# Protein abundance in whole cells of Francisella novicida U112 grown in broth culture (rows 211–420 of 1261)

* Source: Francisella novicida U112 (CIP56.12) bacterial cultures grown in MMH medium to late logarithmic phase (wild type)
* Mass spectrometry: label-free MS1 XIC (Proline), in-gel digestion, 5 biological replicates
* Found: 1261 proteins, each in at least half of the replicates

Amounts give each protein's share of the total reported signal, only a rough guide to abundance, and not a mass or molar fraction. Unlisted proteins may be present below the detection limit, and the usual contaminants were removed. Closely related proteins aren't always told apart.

| gene or accession | protein | share (ppm) |
| --- | --- | --- |
| gcvPB | Probable glycine dehydrogenase (decarboxylating) subunit 2 | 1000 |
| rpsO | Small ribosomal subunit protein uS15 | 1000 |
| rpmA | Large ribosomal subunit protein bL27 | 1000 |
| FTN_1056 |  | 1000 |
| leuS | Leucine--tRNA ligase | 1000 |
| gpmI | 2,3-bisphosphoglycerate-independent phosphoglycerate mutase | 1000 |
| secA | Protein translocase subunit SecA | 990 |
| FTN_0214 |  | 960 |
| FTN_0781 |  | 950 |
| FTN_0780 |  | 940 |
| FTN_1157 |  | 930 |
| rpsN | Small ribosomal subunit protein uS14 | 910 |
| FTN_1172 | Uncharacterized protein | 900 |
| FTN_0183 | Manganese/Zinc/Iron chelate uptake transporter family protein | 900 |
| FTN_1367 | Uncharacterized protein | 890 |
| FTN_1044 | Threonine synthase | 890 |
| FTN_0024 |  | 880 |
| serS | Serine--tRNA ligase | 880 |
| FTN_1425 |  | 880 |
| FTN_0995 |  | 870 |
| FTN_0739 |  | 860 |
| FTN_1606 |  | 860 |
| FTN_1096 |  | 850 |
| FTN_0488 |  | 840 |
| FTN_1380 | Aspartate/tyrosine/aromatic aminotransferase | 840 |
| FTN_1146 | Aminotransferase | 840 |
| FTN_0983 | ribonucleoside-diphosphate reductase | 830 |
| FTN_0211 |  | 830 |
| FTN_0062 |  | 830 |
| miaB | tRNA-2-methylthio-N(6)-dimethylallyladenosine synthase | 820 |
| gltX | Glutamate--tRNA ligase | 810 |
| FTN_0298 |  | 810 |
| FTN_0964 | Dehydrogenase | 800 |
| FTN_1478 |  | 800 |
| FTN_1694 |  | 800 |
| FTN_0337 |  | 800 |
| FTN_0177 |  | 800 |
| FTN_0854 | Amidinotransferase | 790 |
| FTN_1770 |  | 790 |
| secB2 | Protein-export protein SecB 2 | 790 |
| FTN_0925 | Uncharacterized protein | 780 |
| FTN_1437 |  | 770 |
| FTN_1337 |  | 770 |
| pgi | Glucose-6-phosphate isomerase | 770 |
| FTN_1639 |  | 760 |
| FTN_1421 |  | 750 |
| FTN_1095 |  | 750 |
| FTN_0423 |  | 740 |
| pyrG | CTP synthase | 740 |
| FTN_0955 |  | 740 |
| FTN_0116 |  | 740 |
| ispG | 4-hydroxy-3-methylbut-2-en-1-yl diphosphate synthase (flavodoxin) | 720 |
| FTN_0962 | 2-oxoadipate dioxygenase/decarboxylase | 720 |
| groES | Co-chaperonin GroES | 720 |
| atpC | ATP synthase epsilon chain | 720 |
| FTN_1210 | Ribokinase, pfkB family | 720 |
| FTN_1717 |  | 720 |
| FTN_0109 | Uncharacterized protein | 710 |
| hemE | Uroporphyrinogen decarboxylase | 710 |
| FTN_0420 |  | 710 |
| FTN_1449 | Penicillin-binding protein activator LpoB | 700 |
| FTN_1310 |  | 690 |
| FTN_0769 |  | 690 |
| FTN_0432 |  | 680 |
| FTN_0419 |  | 680 |
| metG | Methionine--tRNA ligase | 670 |
| FTN_0649 | D-2-hydroxyglutarate dehydrogenase | 670 |
| FTN_1346 | Inositol-1-monophosphatase | 670 |
| FTN_0580 |  | 670 |
| FTN_1143 | D-lactate dehydrogenase (cytochrome) | 670 |
| FTN_0165 |  | 670 |
| FTN_1480 |  | 660 |
| FTN_0963 | aldehyde dehydrogenase (NAD(+)) | 660 |
| FTN_1390 | Zn-dependent hydrolase | 650 |
| FTN_0917 | Serine-type D-Ala-D-Ala carboxypeptidase | 650 |
| kdsA | 2-dehydro-3-deoxyphosphooctonate aldolase | 650 |
| FTN_0604 | AMP-binding protein | 650 |
| FTN_0539 |  | 650 |
| FTN_1644 | Uncharacterized protein | 640 |
| cysS | Cysteine--tRNA ligase | 640 |
| FTN_0471 | NADPH-dependent FMN reductase | 640 |
| FTN_0825 | Aldo/keto reductase family protein | 630 |
| FTN_0444 | Uncharacterized protein | 630 |
| FTN_1209 |  | 630 |
| FTN_0550 |  | 630 |
| rplV | Large ribosomal subunit protein uL22 | 630 |
| FTN_0279 | ferredoxin--NADP(+) reductase | 610 |
| FTN_0157 | Uncharacterized protein | 610 |
| rpmE | Large ribosomal subunit protein bL31 | 600 |
| FTN_0195 |  | 590 |
| FTN_0340 | Uncharacterized protein | 590 |
| FTN_0131 | Uncharacterized protein | 590 |
| FTN_1029 | Glyoxalase | 590 |
| nuoC | NADH-quinone oxidoreductase subunit C | 590 |
| ddl | D-alanine--D-alanine ligase | 590 |
| efp | Elongation factor P | 590 |
| FTN_0021 |  | 580 |
| FTN_1700 |  | 580 |
| FTN_0034 | Uncharacterized protein | 580 |
| FTN_1016 | Uncharacterized protein | 580 |
| FTN_0871 |  | 580 |
| FTN_1596 |  | 570 |
| FTN_0061 |  | 570 |
| tolB | Tol-Pal system protein TolB | 570 |
| hemL | Glutamate-1-semialdehyde 2,1-aminomutase | 570 |
| FTN_0906 |  | 560 |
| plsY | Glycerol-3-phosphate acyltransferase | 560 |
| FTN_0992 |  | 560 |
| FTN_0119 | Uncharacterized protein | 560 |
| gatB | Aspartyl/glutamyl-tRNA(Asn/Gln) amidotransferase subunit B | 560 |
| FTN_0294 |  | 560 |
| FTN_0277 |  | 550 |
| FTN_0525 |  | 550 |
| prfA | Peptide chain release factor 1 | 550 |
| FTN_0191 | Polar amino acid uptake transporter | 540 |
| ilvD | Dihydroxy-acid dehydratase | 540 |
| FTN_0200 |  | 530 |
| FTN_1610 | RND efflux transporter, AcrB/AcrD/AcrF family | 520 |
| secB1 | Protein-export protein SecB 1 | 520 |
| FTN_1290 |  | 510 |
| proS | Proline--tRNA ligase | 510 |
| FTN_0033 | chorismate mutase | 510 |
| FTN_1047 |  | 510 |
| FTN_1499 |  | 510 |
| FTN_1439 |  | 510 |
| metK | S-adenosylmethionine synthase | 500 |
| gatA | Glutamyl-tRNA(Gln) amidotransferase subunit A | 500 |
| rimO | Ribosomal protein uS12 methylthiotransferase RimO | 500 |
| FTN_1053 | Uncharacterized protein | 500 |
| FTN_1199 | Uncharacterized protein | 500 |
| FTN_1430 |  | 500 |
| FTN_0422 |  | 490 |
| FTN_1756 |  | 490 |
| FTN_1190 |  | 490 |
| ubiE | Ubiquinone/menaquinone biosynthesis C-methyltransferase UbiE | 490 |
| FTN_1461 |  | 490 |
| lepA | Elongation factor 4 | 490 |
| FTN_1464 |  | 490 |
| FTN_0575 | Uncharacterized protein | 480 |
| FTN_0120 | Rhodanese-related sulfurtransferase | 480 |
| FTN_0545 | Glycosyl transferase, group 2 | 480 |
| FTN_1445 | Uncharacterized protein | 470 |
| infA | Translation initiation factor IF-1 | 470 |
| FTN_0462 |  | 470 |
| FTN_0517 |  | 470 |
| FTN_1178 | Short-chain dehydrogenase | 470 |
| FTN_0514 |  | 470 |
| FTN_0430 | Type IV secretion system putative lipoprotein virB7 | 470 |
| FTN_0869 | Uncharacterized protein | 460 |
| FTN_0259 |  | 460 |
| FTN_0565 | Uncharacterized protein | 450 |
| pdxT | Pyridoxal 5'-phosphate synthase subunit PdxT | 450 |
| der | GTPase Der | 450 |
| FTN_1719 | Formate dehydrogenase | 450 |
| FTN_0945 |  | 450 |
| FTN_0831 | DEAD-box ATP-dependent RNA helicase RhpA | 440 |
| FTN_0765 | Choloylglycine hydrolase family protein | 440 |
| FTN_0064 |  | 440 |
| FTN_0331 |  | 440 |
| FTN_1072 | Beta-lactamase | 440 |
| FTN_1768 |  | 430 |
| FTN_1106 |  | 430 |
| trpB | Tryptophan synthase beta chain | 430 |
| FTN_1372 | Uncharacterized protein | 430 |
| FTN_0169 | UPF0114 protein FTN_0169 | 430 |
| FTN_0141 | ABC transporter, ATP-binding protein | 430 |
| FTN_1715 |  | 420 |
| FTN_1093 | Uncharacterized protein | 420 |
| FTN_0834 |  | 420 |
| FTN_1004 |  | 420 |
| glyQ | Glycine--tRNA ligase alpha subunit | 420 |
| FTN_1317 | Uncharacterized protein | 420 |
| FTN_1033 |  | 420 |
| FTN_0818 | Lipase/esterase | 410 |
| FTN_0408 | Mannose-6-phosphate isomerase | 410 |
| minE | Cell division topological specificity factor | 410 |
| FTN_1602 |  | 410 |
| recA | Protein RecA | 410 |
| FTN_0786 | Uncharacterized protein | 400 |
| FTN_0527 |  | 400 |
| FTN_1159 |  | 400 |
| FTN_0639 | Endoribonuclease L-PSP | 400 |
| rimP | Ribosome maturation factor RimP | 400 |
| FTN_0618 | ROK family protein | 400 |
| guaA | GMP synthase [glutamine-hydrolyzing] | 400 |
| FTN_1031 |  | 400 |
| FTN_0549 |  | 400 |
| FTN_1609 | Membrane fusion protein | 400 |
| grpE | Protein GrpE | 390 |
| FTN_1383 | Omega-amidase YafV | 390 |
| FTN_0425 |  | 390 |
| FTN_0063 |  | 390 |
| FTN_1107 |  | 390 |
| glgC | Glucose-1-phosphate adenylyltransferase | 390 |
| katG | Catalase-peroxidase | 390 |
| rph | Ribonuclease PH | 390 |
| FTN_1382 | Uncharacterized protein | 390 |
| FTN_1740 |  | 380 |
| FTN_1249 |  | 380 |
| FTN_1321 |  | 380 |
| FTN_0112 |  | 380 |
| FTN_1342 | Uncharacterized protein | 380 |
| FTN_1735 | Uncharacterized protein | 380 |
| obg | GTPase Obg | 370 |
| FTN_1469 |  | 370 |
| dcd | dCTP deaminase | 370 |
| FTN_0409 |  | 360 |
| folD | Bifunctional protein FolD | 360 |
| FTN_0282 | Uncharacterized protein | 360 |
| FTN_0088 | Lactam utilization protein | 360 |